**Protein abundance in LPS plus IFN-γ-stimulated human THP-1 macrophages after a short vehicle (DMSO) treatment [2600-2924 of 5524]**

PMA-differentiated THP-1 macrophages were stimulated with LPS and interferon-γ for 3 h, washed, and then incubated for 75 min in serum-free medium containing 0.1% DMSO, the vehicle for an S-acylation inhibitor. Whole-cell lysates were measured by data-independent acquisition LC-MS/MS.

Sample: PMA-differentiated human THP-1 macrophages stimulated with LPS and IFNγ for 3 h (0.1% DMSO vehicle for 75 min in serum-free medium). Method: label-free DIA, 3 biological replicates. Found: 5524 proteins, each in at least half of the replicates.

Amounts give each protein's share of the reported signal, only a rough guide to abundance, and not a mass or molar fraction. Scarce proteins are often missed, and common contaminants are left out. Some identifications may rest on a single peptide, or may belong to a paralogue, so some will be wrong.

| Gene name | Accession | Protein name | Abundance (ppm) |
| --- | --- | --- | --- |
| UBFD1 | O14562 | Ubiquitin domain-containing protein UBFD1 | 30 |
| LMBRD1 | Q9NUN5 | Lysosomal cobalamin transport escort protein LMBD1 | 30 |
| PC | P11498 | Pyruvate carboxylase, mitochondrial | 30 |
| ASCC2 | Q9H1I8 | Activating signal cointegrator 1 complex subunit 2 | 30 |
| ALG8 | Q9BVK2 | Dolichyl pyrophosphate Glc1Man9GlcNAc2 alpha-1,3-glucosyltransferase | 30 |
| DDX10 | Q13206 | Probable ATP-dependent RNA helicase DDX10 | 30 |
| DOP1B | Q9Y3R5 | Protein DOP1B | 30 |
| PTPRE | P23469 | Receptor-type tyrosine-protein phosphatase epsilon | 30 |
| BCAP29 | Q9UHQ4 | B-cell receptor-associated protein 29 | 30 |
| TIMM23 | O14925 | Mitochondrial import inner membrane translocase subunit Tim23 | 30 |
| MYCBP2 | O75592 | E3 ubiquitin-protein ligase MYCBP2 | 30 |
| CDC16 | Q13042 | Cell division cycle protein 16 homolog | 30 |
| FAM162A | Q96A26 | Protein FAM162A | 30 |
| RING1 | Q06587 | E3 ubiquitin-protein ligase RING1 | 30 |
| YJU2 | Q9BW85 | Splicing factor YJU2 | 30 |
| NISCH | Q9Y2I1 | Nischarin | 30 |
| TPCN1 | Q9ULQ1 | Two pore channel protein 1 | 30 |
| MECR | Q9BV79 | Enoyl-[acyl-carrier-protein] reductase, mitochondrial | 30 |
| MAP7D1 | Q3KQU3 | MAP7 domain-containing protein 1 | 30 |
| PPP1R8 | Q12972 | Nuclear inhibitor of protein phosphatase 1 | 30 |
| RNF31 | Q96EP0 | E3 ubiquitin-protein ligase RNF31 | 30 |
| MAP1LC3A | Q9H492 | Microtubule-associated protein 1 light chain 3 alpha | 30 |
| ROMO1 | P60602 | Reactive oxygen species modulator 1 | 30 |
| GLTP | Q9NZD2 | Glycolipid transfer protein | 30 |
| LEMD3 | Q9Y2U8 | Inner nuclear membrane protein Man1 | 30 |
| FAHD1 | Q6P587 | Oxaloacetate tautomerase FAHD1, mitochondrial | 30 |
| ALG11 | Q2TAA5 | GDP-Man:Man(3)GlcNAc(2)-PP-Dol alpha-1,2-mannosyltransferase | 30 |
| TRIP12 | Q14669 | E3 ubiquitin-protein ligase TRIP12 | 30 |
| FAM98A | Q8NCA5 | Protein FAM98A | 30 |
| USP4 | Q13107 | Ubiquitin carboxyl-terminal hydrolase 4 | 29 |
| TFB1M | Q8WVM0 | Dimethyladenosine transferase 1, mitochondrial | 29 |
| ZNFX1 | Q9P2E3 | NFX1-type zinc finger-containing protein 1 | 29 |
| PI4KA | P42356 | Phosphatidylinositol 4-kinase alpha | 29 |
| ZNG1A | Q9BRT8 | Zinc-regulated GTPase metalloprotein activator 1A | 29 |
| MRPS31 | Q92665 | Small ribosomal subunit protein mS31 | 29 |
| ISY1 | Q9ULR0 | Pre-mRNA-splicing factor ISY1 homolog | 29 |
| MED1 | Q15648 | Mediator of RNA polymerase II transcription subunit 1 | 29 |
| CNIH4 | Q9P003 | Protein cornichon homolog 4 | 29 |
| PCCA | P05165 | Propionyl-CoA carboxylase alpha chain, mitochondrial | 29 |
| BMS1 | Q14692 | Ribosome biogenesis protein BMS1 homolog | 29 |
| PUDP | Q08623 | Pseudouridine-5'-phosphatase | 29 |
| SIN3A | Q96ST3 | Paired amphipathic helix protein Sin3a | 29 |
| TFEB | P19484 | Transcription factor EB | 29 |
| FAT1 | Q14517 | Protocadherin Fat 1 | 29 |
| NOC4L | Q9BVI4 | Nucleolar complex protein 4 homolog | 29 |
| POLR2A | P24928 | DNA-directed RNA polymerase II subunit RPB1 | 29 |
| OTULIN | Q96BN8 | Ubiquitin thioesterase otulin | 29 |
| MMAB | Q96EY8 | Corrinoid adenosyltransferase MMAB | 29 |
| EEPD1 | Q7L9B9 | Endonuclease/exonuclease/phosphatase family domain-containing protein 1 | 29 |
| KRI1 | Q8N9T8 | Protein KRI1 homolog | 29 |
| PRCP | P42785 | Lysosomal Pro-X carboxypeptidase | 29 |
| CRYBG3 | Q68DQ2 | Very large A-kinase anchor protein | 29 |
| SMARCB1 | Q12824 | SWI/SNF-related matrix-associated actin-dependent regulator of chromatin subfamily B member 1 | 29 |
| DCAF13 | Q9NV06 | DDB1- and CUL4-associated factor 13 | 29 |
| MPV17 | P39210 | Mitochondrial inner membrane protein Mpv17 | 29 |
| RNF114 | Q9Y508 | E3 ubiquitin-protein ligase RNF114 | 29 |
| PDLIM4 | P50479 | PDZ and LIM domain protein 4 | 29 |
| SKIC3 | Q6PGP7 | Superkiller complex protein 3 | 29 |
| NUBP2 | Q9Y5Y2 | Cytosolic Fe-S cluster assembly factor NUBP2 | 29 |
| KIF22 | Q14807 | Kinesin-like protein KIF22 | 29 |
| MRPL38 | Q96DV4 | Large ribosomal subunit protein mL38 | 29 |
| DDX47 | Q9H0S4 | Probable ATP-dependent RNA helicase DDX47 | 29 |
| FOXRED1 | Q96CU9 | FAD-dependent oxidoreductase domain-containing protein 1 | 29 |
| MRPL30 | Q8TCC3 | Large ribosomal subunit protein uL30m | 29 |
| MEPCE | Q7L2J0 | 7SK snRNA methylphosphate capping enzyme | 29 |
| NDUFA11 | Q86Y39 | NADH dehydrogenase [ubiquinone] 1 alpha subcomplex subunit 11 | 29 |
| MICOS13 | Q5XKP0 | MICOS complex subunit MIC13 | 29 |
| DMAP1 | Q9NPF5 | DNA methyltransferase 1-associated protein 1 | 29 |
| ABHD11 | Q8NFV4 | sn-1-specific diacylglycerol lipase ABHD11 | 29 |
| RSAD2 | Q8WXG1 | S-adenosylmethionine-dependent nucleotide dehydratase RSAD2 | 29 |
| CSTF2T | Q9H0L4 | Cleavage stimulation factor subunit 2 tau variant | 29 |
| BRCC3 | P46736 | Lys-63-specific deubiquitinase BRCC36 | 29 |
| USP36 | Q9P275 | Ubiquitin carboxyl-terminal hydrolase 36 | 29 |
| PGM1 | P36871 | Phosphoglucomutase-1 | 29 |
| GID8 | Q9NWU2 | Glucose-induced degradation protein 8 homolog | 28 |
| ASCC3 | Q8N3C0 | Activating signal cointegrator 1 complex subunit 3 | 28 |
| MIA2 | Q96PC5 | Melanoma inhibitory activity protein 2 | 28 |
| DDX54 | Q8TDD1 | ATP-dependent RNA helicase DDX54 | 28 |
| NFS1 | Q9Y697 | Cysteine desulfurase | 28 |
| NDUFB8 | O95169 | NADH dehydrogenase [ubiquinone] 1 beta subcomplex subunit 8, mitochondrial | 28 |
| SLC33A1 | O00400 | Acetyl-coenzyme A transporter 1 | 28 |
| UBE4A | Q14139 | Ubiquitin conjugation factor E4 A | 28 |
| GNB4 | Q9HAV0 | Guanine nucleotide-binding protein subunit beta-4 | 28 |
| CMTR1 | Q8N1G2 | Cap-specific mRNA (nucleoside-2'-O-)-methyltransferase 1 | 28 |
| LANCL2 | Q9NS86 | LanC-like protein 2 | 28 |
| POLR1B | Q9H9Y6 | DNA-directed RNA polymerase I subunit RPA2 | 28 |
| RGS10 | O43665 | Regulator of G-protein signaling 10 | 28 |
| RBM19 | Q9Y4C8 | Probable RNA-binding protein 19 | 28 |
| RBM34 | P42696 | RNA-binding protein 34 | 28 |
| ATP6V0D2 | Q8N8Y2 | V-type proton ATPase subunit d 2 | 28 |
| INTS13 | Q9NVM9 | Integrator complex subunit 13 | 28 |
| LRP1 | Q07954 | Prolow-density lipoprotein receptor-related protein 1 | 28 |
| RANBP10 | Q6VN20 | Ran-binding protein 10 | 28 |
| UBR7 | Q8N806 | Putative E3 ubiquitin-protein ligase UBR7 | 28 |
| POGZ | Q7Z3K3 | Pogo transposable element with ZNF domain | 28 |
| SEMA4A | Q9H3S1 | Semaphorin-4A | 28 |
| TPRKB | Q9Y3C4 | EKC/KEOPS complex subunit TPRKB | 28 |
| RPTOR | Q8N122 | Regulatory-associated protein of mTOR | 28 |
| ADA | P00813 | Adenosine deaminase | 28 |
| YME1L1 | Q96TA2 | ATP-dependent zinc metalloprotease YME1L1 | 28 |
| BYSL | Q13895 | Bystin | 28 |
| OSBPL11 | Q9BXB4 | Oxysterol-binding protein-related protein 11 | 28 |
| MPHOSPH8 | Q99549 | M-phase phosphoprotein 8 | 28 |
| PARP10 | Q53GL7 | Protein mono-ADP-ribosyltransferase PARP10 | 28 |
| WASH6P | Q9NQA3 | WAS protein family homolog 6 | 28 |
| CRYBG1 | Q9Y4K1 | Beta/gamma crystallin domain-containing protein 1 | 28 |
| RNASEH2B | Q5TBB1 | Ribonuclease H2 subunit B | 28 |
| NOP14 | P78316 | Nucleolar protein 14 | 28 |
| RASA1 | P20936 | Ras GTPase-activating protein 1 | 28 |
| DMXL2 | Q8TDJ6 | DmX-like protein 2 | 28 |
| CRYBB1 | P53674 | Beta-crystallin B1 | 28 |
| BICD2 | Q8TD16 | Protein bicaudal D homolog 2 | 28 |
| RSRC2 | Q7L4I2 | Arginine/serine-rich coiled-coil protein 2 | 28 |
| NDUFAF2 | Q8N183 | NADH dehydrogenase [ubiquinone] 1 alpha subcomplex assembly factor 2 | 28 |
| SLC35B2 | Q8TB61 | Adenosine 3'-phospho 5'-phosphosulfate transporter 1 | 28 |
| VPS16 | Q9H269 | Vacuolar protein sorting-associated protein 16 homolog | 28 |
| RIMOC1 | A6NDU8 | RAB7A-interacting MON1-CCZ1 complex subunit 1 | 28 |
| CNBP | P62633 | CCHC-type zinc finger nucleic acid binding protein | 28 |
| INTS3 | Q68E01 | Integrator complex subunit 3 | 28 |
| GOLIM4 | O00461 | Golgi integral membrane protein 4 | 28 |
| PON2 | Q15165 | Serum paraoxonase/arylesterase 2 | 28 |
| ADAP1 | O75689 | Arf-GAP with dual PH domain-containing protein 1 | 28 |
| TMEM128 | Q5BJH2 | Transmembrane protein 128 | 28 |
| TK2 | O00142 | Thymidine kinase 2, mitochondrial | 28 |
| PIR | O00625 | Pirin | 28 |
| PPP2R1B | P30154 | Serine/threonine-protein phosphatase 2A 65 kDa regulatory subunit A beta isoform | 28 |
| RIDA | P52758 | 2-iminobutanoate/2-iminopropanoate deaminase | 28 |
| PATL1 | Q86TB9 | Protein PAT1 homolog 1 | 27 |
| PRUNE1 | Q86TP1 | Exopolyphosphatase PRUNE1 | 27 |
| STAU2 | Q9NUL3 | Double-stranded RNA-binding protein Staufen homolog 2 | 27 |
| ADNP | Q9H2P0 | Activity-dependent neuroprotector homeobox protein | 27 |
| DNM3 | Q9UQ16 | Dynamin-3 | 27 |
| PHRF1 | Q9P1Y6 | PHD and RING finger domain-containing protein 1 | 27 |
| VPS33B | Q9H267 | Vacuolar protein sorting-associated protein 33B | 27 |
| SYPL1 | Q16563 | Synaptophysin-like protein 1 | 27 |
| PDXP | Q96GD0 | Chronophin | 27 |
| ZC3H13 | Q5T200 | Zinc finger CCCH domain-containing protein 13 | 27 |
| EXOC1 | Q9NV70 | Exocyst complex component 1 | 27 |
| ISCU | Q9H1K1 | Iron-sulfur cluster assembly enzyme ISCU | 27 |
| SLC44A1 | Q8WWI5 | Choline transporter-like protein 1 | 27 |
| ABCF3 | Q9NUQ8 | ATP-binding cassette sub-family F member 3 | 27 |
| STX6 | O43752 | Syntaxin-6 | 27 |
| VPS18 | Q9P253 | Vacuolar protein sorting-associated protein 18 homolog | 27 |
| LMO7 | Q8WWI1 | LIM domain only protein 7 | 27 |
| PHKB | Q93100 | Phosphorylase b kinase regulatory subunit beta | 27 |
| CRELD1 | Q96HD1 | Protein disulfide isomerase CRELD1 | 27 |
| SCARB1 | Q8WTV0 | Scavenger receptor class B member 1 | 27 |
| CCDC88A | Q3V6T2 | Girdin | 27 |
| NVL | O15381 | Nuclear valosin-containing protein-like | 27 |
| NDUFA5 | Q16718 | NADH dehydrogenase [ubiquinone] 1 alpha subcomplex subunit 5 | 27 |
| F11R | Q9Y624 | Junctional adhesion molecule A | 27 |
| RLF | Q13129 | Zinc finger protein Rlf | 27 |
| CGAS | Q8N884 | Cyclic GMP-AMP synthase | 27 |
| FADD | Q13158 | FAS-associated death domain protein | 27 |
| PRXL2A | Q9BRX8 | Peroxiredoxin-like 2A | 27 |
| CAAP1 | Q9H8G2 | Caspase activity and apoptosis inhibitor 1 | 27 |
| OSBPL9 | Q96SU4 | Oxysterol-binding protein-related protein 9 | 27 |
| TBCC | Q15814 | Tubulin-specific chaperone C | 27 |
| DERL1 | Q9BUN8 | Derlin-1 | 27 |
| TRIM4 | Q9C037 | E3 ubiquitin-protein ligase TRIM4 | 27 |
| MAN2A1 | Q16706 | Alpha-mannosidase 2 | 27 |
| PIP4P1 | Q86T03 | Type 1 phosphatidylinositol 4,5-bisphosphate 4-phosphatase | 27 |
| EFL1 | Q7Z2Z2 | Elongation factor-like GTPase 1 | 27 |
| TAPT1 | Q6NXT6 | Transmembrane anterior posterior transformation protein 1 homolog | 27 |
| PIK3R1 | P27986 | Phosphatidylinositol 3-kinase regulatory subunit alpha | 27 |
| HSF1 | Q00613 | Heat shock factor protein 1 | 27 |
| ARHGAP9 | Q9BRR9 | Rho GTPase-activating protein 9 | 27 |
| CMTM6 | Q9NX76 | CKLF-like MARVEL transmembrane domain-containing protein 6 | 27 |
| TMEM106A | Q96A25 | Transmembrane protein 106A | 27 |
| VMP1 | Q96GC9 | Vacuole membrane protein 1 | 27 |
| ACBD5 | Q5T8D3 | Acyl-CoA-binding domain-containing protein 5 | 27 |
| CDC26 | Q8NHZ8 | Anaphase-promoting complex subunit CDC26 | 27 |
| DHCR7 | Q9UBM7 | 7-dehydrocholesterol reductase | 27 |
| HECTD1 | Q9ULT8 | E3 ubiquitin-protein ligase HECTD1 | 27 |
| ARHGAP15 | Q53QZ3 | Rho GTPase-activating protein 15 | 27 |
| GATD1 | Q8NB37 | Glutamine amidotransferase-like class 1 domain-containing protein 1 | 27 |
| SEC24A | O95486 | Protein transport protein Sec24A | 27 |
| TRADD | Q15628 | Tumor necrosis factor receptor type 1-associated DEATH domain protein | 27 |
| GATC | O43716 | Glutamyl-tRNA(Gln) amidotransferase subunit C, mitochondrial | 27 |
| KRAS | P01116 | GTPase KRas | 27 |
| PMS2 | P54278 | Mismatch repair endonuclease PMS2 | 27 |
| ZCCHC8 | Q6NZY4 | Zinc finger CCHC domain-containing protein 8 | 27 |
| ATRAID | Q6UW56 | All-trans retinoic acid-induced differentiation factor | 27 |
| PCBD2 | Q9H0N5 | Pterin-4-alpha-carbinolamine dehydratase 2 | 27 |
| CYP51A1 | Q16850 | Lanosterol 14-alpha demethylase | 27 |
| SSH3 | Q8TE77 | Protein phosphatase Slingshot homolog 3 | 27 |
| FKBP9 | O95302 | Peptidyl-prolyl cis-trans isomerase FKBP9 | 27 |
| UBAP2 | Q5T6F2 | Ubiquitin-associated protein 2 | 27 |
| CCDC134 | Q9H6E4 | Coiled-coil domain-containing protein 134 | 26 |
| PRPF38A | Q8NAV1 | Pre-mRNA-splicing factor 38A | 26 |
| PPP2R5E | Q16537 | Serine/threonine-protein phosphatase 2A 56 kDa regulatory subunit epsilon isoform | 26 |
| PRKRA | O75569 | Interferon-inducible double-stranded RNA-dependent protein kinase activator A | 26 |
| AKT1S1 | Q96B36 | Proline-rich AKT1 substrate 1 | 26 |
| MED15 | Q96RN5 | Mediator of RNA polymerase II transcription subunit 15 | 26 |
| DNAJC1 | Q96KC8 | DnaJ homolog subfamily C member 1 | 26 |
| NCOR2 | Q9Y618 | Nuclear receptor corepressor 2 | 26 |
| VPS11 | Q9H270 | Vacuolar protein sorting-associated protein 11 homolog | 26 |
| MRPS27 | Q92552 | Small ribosomal subunit protein mS27 | 26 |
| GPR84 | Q9NQS5 | G-protein coupled receptor 84 | 26 |
| DHRS7 | Q9Y394 | Dehydrogenase/reductase SDR family member 7 | 26 |
| RBPJ | Q06330 | Recombining binding protein suppressor of hairless | 26 |
| GPD1L | Q8N335 | Glycerol-3-phosphate dehydrogenase 1-like protein | 26 |
| ERBIN | Q96RT1 | Erbin | 26 |
| DUS3L | Q96G46 | tRNA-dihydrouridine(47) synthase [NAD(P)(+)]-like | 26 |
| PREX1 | Q8TCU6 | Phosphatidylinositol 3,4,5-trisphosphate-dependent Rac exchanger 1 protein | 26 |
| TUBGCP2 | Q9BSJ2 | Gamma-tubulin complex component 2 | 26 |
| AVL9 | Q8NBF6 | Late secretory pathway protein AVL9 homolog | 26 |
| DOCK11 | Q5JSL3 | Dedicator of cytokinesis protein 11 | 26 |
| GGA3 | Q9NZ52 | ADP-ribosylation factor-binding protein GGA3 | 26 |
| ANTXR1 | Q9H6X2 | Anthrax toxin receptor 1 | 26 |
| MRM3 | Q9HC36 | rRNA methyltransferase 3, mitochondrial | 26 |
| SDF4 | Q9BRK5 | 45 kDa calcium-binding protein | 26 |
| BCS1L | Q9Y276 | Mitochondrial chaperone BCS1 | 26 |
| GALNT7 | Q86SF2 | N-acetylgalactosaminyltransferase 7 | 26 |
| SYVN1 | Q86TM6 | E3 ubiquitin-protein ligase synoviolin | 26 |
| NSFL1C | Q9UNZ2 | NSFL1 cofactor p47 | 26 |
| DHODH | Q02127 | Dihydroorotate dehydrogenase (quinone), mitochondrial | 26 |
| HIKESHI | Q53FT3 | Protein Hikeshi | 26 |
| SEPTIN8 | Q92599 | Septin-8 | 26 |
| COQ8A | Q8NI60 | Atypical kinase COQ8A, mitochondrial | 26 |
| ARHGAP27 | Q6ZUM4 | Rho GTPase-activating protein 27 | 26 |
| CASP8 | Q14790 | Caspase-8 | 26 |
| TMEM192 | Q8IY95 | Transmembrane protein 192 | 26 |
| HAX1 | O00165 | HCLS1-associated protein X-1 | 26 |
| PTER | Q96BW5 | N-acetyltaurine hydrolase | 26 |
| PGGT1B | P53609 | Geranylgeranyl transferase type-1 subunit beta | 26 |
| ALDH3A2 | P51648 | Aldehyde dehydrogenase family 3 member A2 | 26 |
| NR2C2AP | Q86WQ0 | Nuclear receptor 2C2-associated protein | 26 |
| B3GAT3 | O94766 | Galactosylgalactosylxylosylprotein 3-beta-glucuronosyltransferase 3 | 26 |
| GNL2 | Q13823 | Nucleolar GTP-binding protein 2 | 26 |
| AAAS | Q9NRG9 | Aladin | 26 |
| IKBIP | Q70UQ0 | Inhibitor of nuclear factor kappa-B kinase-interacting protein | 26 |
| NCOA7 | Q8NI08 | Nuclear receptor coactivator 7 | 26 |
| JUN | P05412 | Transcription factor Jun | 26 |
| SH3GLB2 | Q9NR46 | Endophilin-B2 | 26 |
| AOC1 | P19801 | Diamine oxidase [copper-containing] | 26 |
| AGAP3 | Q96P47 | Arf-GAP with GTPase, ANK repeat and PH domain-containing protein 3 | 26 |
| EHBP1L1 | Q8N3D4 | EH domain-binding protein 1-like protein 1 | 26 |
| TMEM115 | Q12893 | Transmembrane protein 115 | 26 |
| SLC35F6 | Q8N357 | Solute carrier family 35 member F6 | 26 |
| STRIP1 | Q5VSL9 | Striatin-interacting protein 1 | 26 |
| CD274 | Q9NZQ7 | Programmed cell death 1 ligand 1 | 26 |
| SLAMF8 | Q9P0V8 | SLAM family member 8 | 26 |
| ZNF217 | O75362 | Zinc finger protein 217 | 26 |
| RSF1 | Q96T23 | Remodeling and spacing factor 1 | 26 |
| MAIP1 | Q8WWC4 | m-AAA protease-interacting protein 1, mitochondrial | 26 |
| STK38 | Q15208 | Serine/threonine-protein kinase 38 | 26 |
| LRCH1 | Q9Y2L9 | Leucine-rich repeat and calponin homology domain-containing protein 1 | 26 |
| HOMER3 | Q9NSC5 | Homer protein homolog 3 | 26 |
| NOL11 | Q9H8H0 | Nucleolar protein 11 | 26 |
| MRPS5 | P82675 | Small ribosomal subunit protein uS5m | 26 |
| TBC1D13 | Q9NVG8 | TBC1 domain family member 13 | 25 |
| DCTPP1 | Q9H773 | dCTP pyrophosphatase 1 | 25 |
| NUSAP1 | Q9BXS6 | Nucleolar and spindle-associated protein 1 | 25 |
| SP3 | Q02447 | Transcription factor Sp3 | 25 |
| SPNS1 | Q9H2V7 | Protein spinster homolog 1 | 25 |
| COMMD3 | Q9UBI1 | COMM domain-containing protein 3 | 25 |
| NFYC | Q13952 | Nuclear transcription factor Y subunit gamma | 25 |
| DUSP23 | Q9BVJ7 | Dual specificity protein phosphatase 23 | 25 |
| SRFBP1 | Q8NEF9 | Serum response factor-binding protein 1 | 25 |
| CDKN1A | P38936 | Cyclin-dependent kinase inhibitor 1 | 25 |
| NAT1 | P18440 | Arylamine N-acetyltransferase 1 | 25 |
| LPGAT1 | Q92604 | Acyl-CoA:lysophosphatidylglycerol acyltransferase 1 | 25 |
| TIMP1 | P01033 | Metalloproteinase inhibitor 1 | 25 |
| PTX3 | P26022 | Pentraxin-related protein PTX3 | 25 |
| BAG5 | Q9UL15 | BAG family molecular chaperone regulator 5 | 25 |
| C1orf52 | Q8N6N3 | UPF0690 protein C1orf52 | 25 |
| DDX60 | Q8IY21 | Probable ATP-dependent RNA helicase DDX60 | 25 |
| NDUFA12 | Q9UI09 | NADH dehydrogenase [ubiquinone] 1 alpha subcomplex subunit 12 | 25 |
| APAF1 | O14727 | Apoptotic protease-activating factor 1 | 25 |
| ANKRD17 | O75179 | Ankyrin repeat domain-containing protein 17 | 25 |
| EHMT2 | Q96KQ7 | Histone-lysine N-methyltransferase EHMT2 | 25 |
| ARFGEF3 | Q5TH69 | Brefeldin A-inhibited guanine nucleotide-exchange protein 3 | 25 |
| ALAD | P13716 | Delta-aminolevulinic acid dehydratase | 25 |
| PCTP | Q9UKL6 | Phosphatidylcholine transfer protein | 25 |
| SLC25A46 | Q96AG3 | Mitochondrial outer membrane protein SLC25A46 | 25 |
| ANKLE2 | Q86XL3 | Ankyrin repeat and LEM domain-containing protein 2 | 25 |
| UCKL1 | Q9NWZ5 | Uridine-cytidine kinase-like 1 | 25 |
| RFC5 | P40937 | Replication factor C subunit 5 | 25 |
| PTDSS1 | P48651 | Phosphatidylserine synthase 1 | 25 |
| ETV3 | P41162 | ETS translocation variant 3 | 25 |
| UNC119B | A6NIH7 | Protein unc-119 homolog B | 25 |
| SDAD1 | Q9NVU7 | Protein SDA1 homolog | 25 |
| NSRP1 | Q9H0G5 | Nuclear speckle splicing regulatory protein 1 | 25 |
| THUMPD3 | Q9BV44 | tRNA (guanine(6)-N(2))-methyltransferase THUMP3 | 25 |
| EXOC2 | Q96KP1 | Exocyst complex component 2 | 25 |
| GIMAP8 | Q8ND71 | GTPase IMAP family member 8 | 25 |
| SS18 | Q15532 | Protein SSXT | 25 |
| LUZP1 | Q86V48 | Leucine zipper protein 1 | 25 |
| GALE | Q14376 | UDP-glucose 4-epimerase | 25 |
| PARVA | Q9NVD7 | Alpha-parvin | 25 |
| CCNB1 | P14635 | G2/mitotic-specific cyclin-B1 | 25 |
| PPP4R3A | Q6IN85 | Serine/threonine-protein phosphatase 4 regulatory subunit 3A | 25 |
| VCPIP1 | Q96JH7 | Deubiquitinating protein VCPIP1 | 25 |
| NCK1 | P16333 | SH2/SH3 adapter protein NCK1 | 25 |
| MFSD2A | Q8NA29 | Sodium-dependent lysophosphatidylcholine symporter 1 | 25 |
| TMX4 | Q9H1E5 | Thioredoxin-related transmembrane protein 4 | 25 |
| TRIP10 | Q15642 | Cdc42-interacting protein 4 | 25 |
| VPS45 | Q9NRW7 | Vacuolar protein sorting-associated protein 45 | 25 |
| ESCO2 | Q56NI9 | N-acetyltransferase ESCO2 | 25 |
| BDH1 | Q02338 | D-beta-hydroxybutyrate dehydrogenase, mitochondrial | 25 |
| FNTB | P49356 | Protein farnesyltransferase subunit beta | 25 |
| PNKD | Q8N490 | Probable thioesterase PNKD | 25 |
| ACOT8 | O14734 | Acyl-coenzyme A thioesterase 8 | 25 |
| MRPS18A | Q9NVS2 | Large ribosomal subunit protein mL66 | 25 |
| TIMM29 | Q9BSF4 | Mitochondrial import inner membrane translocase subunit Tim29 | 25 |
| PEF1 | Q9UBV8 | Peflin | 24 |
| PRKAG1 | P54619 | 5'-AMP-activated protein kinase subunit gamma-1 | 24 |
| TMEM258 | P61165 | Dolichyl-diphosphooligosaccharide--protein glycosyltransferase subunit TMEM258 | 24 |
| C19orf53 | Q9UNZ5 | Leydig cell tumor 10 kDa protein homolog | 24 |
| LAMC1 | P11047 | Laminin subunit gamma-1 | 24 |
| MRPS9 | P82933 | Small ribosomal subunit protein uS9m | 24 |
| PEX13 | Q92968 | Peroxisomal membrane protein PEX13 | 24 |
| INTS5 | Q6P9B9 | Integrator complex subunit 5 | 24 |
| SAMD9L | Q8IVG5 | Sterile alpha motif domain-containing protein 9-like | 24 |
| WDFY4 | Q6ZS81 | WD repeat- and FYVE domain-containing protein 4 | 24 |
| SCO2 | O43819 | Protein SCO2 homolog, mitochondrial | 24 |
| ALDH4A1 | P30038 | Delta-1-pyrroline-5-carboxylate dehydrogenase, mitochondrial | 24 |
| NMD3 | Q96D46 | 60S ribosomal export protein NMD3 | 24 |
| MRPS14 | O60783 | Small ribosomal subunit protein uS14m | 24 |
| HOOK3 | Q86VS8 | Protein Hook homolog 3 | 24 |
| HS1BP3 | Q53T59 | HCLS1-binding protein 3 | 24 |
| DNAJC2 | Q99543 | DnaJ homolog subfamily C member 2 | 24 |
| CLASP2 | O75122 | CLIP-associating protein 2 | 24 |
| PDPR | Q8NCN5 | Pyruvate dehydrogenase phosphatase regulatory subunit, mitochondrial | 24 |